**Untargeted negative-ion lipidome of the PARKS canine cancer cell line**

Lipids from the PARKS canine cancer cell line, cultured in RPMI with fetal bovine serum, were extracted with methyl-tert-butyl ether and measured by reversed-phase LC-MS in negative ion mode. The survey belongs to an effort to relate the lipid makeup of canine tumour lines to their vulnerability to ferroptosis. Ferroptosis is an iron-dependent death driven by oxidation of polyunsaturated fatty acyl chains in membrane phospholipids.

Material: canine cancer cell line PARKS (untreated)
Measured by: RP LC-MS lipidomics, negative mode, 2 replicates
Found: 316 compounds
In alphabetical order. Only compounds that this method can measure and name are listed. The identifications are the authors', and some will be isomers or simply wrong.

Arachidonic acid
CL 16:0_16:1_16:1_18:1 (tentative)
CL 16:0_16:1_18:1_18:1
CL 16:0_18:1_18:1_18:1
CL 16:1_16:1_16:1_18:1 (tentative)
CL 16:1_16:1_18:1_18:1
CL 16:1_16:1_18:1_18:2
CL 16:1_16:1_18:1_20:4 (tentative)
CL 16:1_16:1_18:1_22:4 (tentative)
CL 16:1_18:1_18:1_18:1
CL 16:1_18:1_18:1_18:2
CL 16:1_18:1_18:2_18:2
CL 16:1_18:1_18:2_20:4
CL 18:1_18:1_18:1_18:1
CL 18:1_18:1_18:1_18:2
CL 18:1_18:1_18:2_18:2
CL 18:1_18:2_18:2_18:2
DHA
Eicosatrienoic acid
EPA
FA 16:1
FA 18:1
FA 18:2
FA 20:2
FA 22:4
LPC 16:0
LPC 16:1
LPC 18:0
LPC 18:1
LPE 16:0
LPE 16:1
LPE 18:0
LPE 18:1
LPE 20:2
LPE 20:4
LPE 22:4
LPE 22:5
LPE 24:1
LPE O-18:1
LPE P-16:0
LPE P-20:0
LPG 18:1
LPG 22:6
LPI 18:0
LPI 18:1
LPI 20:3
LPI 20:4
LPS 18:1
Palmitic acid
PC 14:0_14:0
PC 14:0_14:1
PC 14:0_16:0
PC 14:0_16:1
PC 14:1_16:1
PC 14:1_20:4
PC 15:0_16:0
PC 15:0_16:1
PC 15:1_16:1
PC 15:1_18:2
PC 16:0_16:0
PC 16:0_16:1
PC 16:0_17:1
PC 16:0_18:0
PC 16:0_18:1
PC 16:0_18:3
PC 16:0_20:0
PC 16:0_20:3
PC 16:0_20:4
PC 16:0_20:5
PC 16:0_22:1
PC 16:0_22:6
PC 16:0_24:1
PC 16:1_16:1
PC 16:1_17:1
PC 16:1_18:1
PC 16:1_18:2
PC 16:1_18:3
PC 16:1_20:4
PC 16:1_20:5
PC 16:1_22:6
PC 17:1_18:1
PC 17:1_20:2
PC 17:1_20:4
PC 18:0_18:1
PC 18:0_18:4
PC 18:0_20:4
PC 18:0_20:5
PC 18:0_22:3
PC 18:0_22:4
PC 18:0_22:5
PC 18:0_22:6
PC 18:0_24:4
PC 18:1_18:1
PC 18:1_18:2
PC 18:1_19:0
PC 18:1_19:1
PC 18:1_20:1
PC 18:1_20:2
PC 18:1_20:4
PC 18:1_20:5
PC 18:1_22:1
PC 18:1_22:2
PC 18:1_22:4
PC 18:1_22:5
PC 18:1_22:6
PC 18:1_24:0
PC 18:1_24:1
PC 18:1_24:2
PC 19:0_20:2
PC 20:1_20:3
PC 20:3_20:4
PC 20:4_20:4
PC 20:4_22:5
PC 20:4_22:6
PC O-16:0/14:0
PC O-16:0/16:0
PC O-16:0/16:1
PC O-16:0/20:4
PC O-16:0/22:1
PC O-16:1/18:1
PC O-18:0/16:0
PC O-18:0/18:1
PC O-18:0/20:4
PC O-18:0/22:1
PC O-18:0/22:4
PC O-18:1/16:0
PC O-18:1/16:1
PC O-18:1/20:4
PC O-20:0/16:0
PC O-22:0/16:0
PC P-16:0/16:0
PC P-16:0/20:4
PC P-16:1/18:1
PC P-16:1/20:4
PC P-16:1/22:4
PC P-18:1/20:4
PE 12:0_14:0
PE 14:0_16:0
PE 14:0_16:1
PE 14:0_20:4
PE 16:0/16:0
PE 16:0_16:1
PE 16:0_17:1
PE 16:0_18:0
PE 16:0_18:1
PE 16:0_18:3
PE 16:0_20:3
PE 16:0_20:4
PE 16:0_20:5
PE 16:0_22:6
PE 16:1_16:1
PE 16:1_17:1
PE 16:1_18:1
PE 16:1_18:2
PE 16:1_20:3
PE 16:1_20:4
PE 16:1_20:5
PE 16:1_22:5
PE 16:1_22:6
PE 17:0_20:3
PE 17:0_20:4
PE 17:1_18:1
PE 18:0_18:1
PE 18:0_18:2
PE 18:0_20:1
PE 18:0_20:2
PE 18:0_20:4
PE 18:0_20:5
PE 18:0_22:4
PE 18:0_22:5
PE 18:0_22:6
PE 18:0_24:4
PE 18:0_24:5 (tentative)
PE 18:0_24:6 (tentative)
PE 18:1/18:1
PE 18:1_18:2
PE 18:1_19:0
PE 18:1_20:1
PE 18:1_20:4
PE 18:1_20:5
PE 18:1_22:0
PE 18:1_22:1
PE 18:1_22:6
PE 18:1_24:0
PE 18:1_24:1
PE 18:2_24:1
PE 19:0_20:2
PE 20:0_20:4
PE 20:2_22:2
PE 20:4_22:0
PE 20:4_24:0
PE 20:4_24:1
PE O-16:0/16:0
PE O-16:0/18:1
PE O-16:0/20:2
PE O-16:1/16:0
PE O-16:1/16:1
PE O-16:1/18:1
PE O-18:0/16:0
PE O-18:0/20:2
PE O-18:0/20:3
PE O-18:0/22:2
PE O-18:1/16:0
PE O-18:1/18:1
PE O-18:1/20:0
PE O-18:1/20:1
PE O-18:1/20:2
PE O-18:1/22:0
PE O-18:1/22:1
PE O-18:1/22:2
PE O-18:1/22:4
PE O-20:1/16:0
PE O-20:1/22:4
PE O-22:1/20:4
PE P-16:0/17:1
PE P-16:0/18:3
PE P-16:0/20:4
PE P-16:0/20:5
PE P-16:0/22:4
PE P-16:1/20:4
PE P-18:0/17:1
PE P-18:0/19:1
PE P-18:0/20:4
PE P-18:0/20:5
PE P-18:0/22:5
PE P-18:1/16:1
PE P-18:1/18:1
PE P-18:1/18:2
PE P-18:1/20:4
PE P-18:1/20:5
PE P-18:1/22:2
PE P-18:1/22:4
PE P-18:1/22:5
PE P-18:1/22:6
PE P-20:0/20:4
PE P-20:0/22:6
PE P-20:1/22:1
PE P-20:1/22:2
PE P-20:1/22:5
PE P-22:1/20:4
PG 14:0_18:1
PG 15:0_18:1
PG 16:0/16:0
PG 16:0_18:1
PG 16:0_20:4
PG 16:0_22:6
PG 16:1_22:6
PG 17:0_18:1
PG 18:1/18:1
PG 18:1_18:2
PG 18:1_22:5
PG 18:2_22:6
PG 20:3_22:6
PG 20:4_22:6
PG 22:6_22:6
PI 14:1_18:0
PI 16:0_18:1
PI 16:0_20:3
PI 16:0_20:4
PI 16:0_22:6
PI 16:0_24:4
PI 16:1_18:1
PI 16:1_20:4
PI 17:0_20:4
PI 17:1_20:4
PI 18:0_18:2
PI 18:0_20:4
PI 18:0_22:3
PI 18:0_22:4
PI 18:0_22:6
PI 18:1_18:1
PI 18:1_20:2
PI 18:1_20:3
PI 18:1_20:4
PI 18:1_20:5
PI 18:1_22:5
PI 18:1_22:6
PI O-18:1_20:4
PS 16:0_16:0
PS 16:0_16:1
PS 16:0_18:0
PS 16:0_20:3
PS 16:0_20:4
PS 16:1_18:1
PS 16:1_19:1
PS 18:0_18:1
PS 18:0_20:1
PS 18:0_20:2
PS 18:0_20:3
PS 18:0_22:4
PS 18:0_24:6
PS 18:1_18:1
PS 18:1_18:2
PS 18:1_18:4
PS 18:1_19:1
PS 18:1_20:4
PS 18:1_22:0
PS 18:1_22:1
PS 18:1_24:0
PS 18:1_24:1
PS 18:2_20:3
PS 19:1_20:4 (tentative)
PS 20:1_20:2
PS 20:3_20:3
PS 20:3_20:4
PS 20:3_22:5
PS 20:3_22:6
PS 20:4_24:1
PS O-16:1_20:4
PS O-18:1_16:1
PS O-18:1_18:1
PS O-18:1_20:4
PS P-18:1_16:1
PS P-18:1_18:1
PS P-18:1_20:4
Stearic acid

Mitochondrial cardiolipins are detected mainly as species built from 16:0, 16:1, 18:1 and 18:2 chains. Polyunsaturated plasmalogen PE such as PE P-18:0/20:4 and PE P-18:1/22:4, relevant substrates for ferroptotic peroxidation, are also present.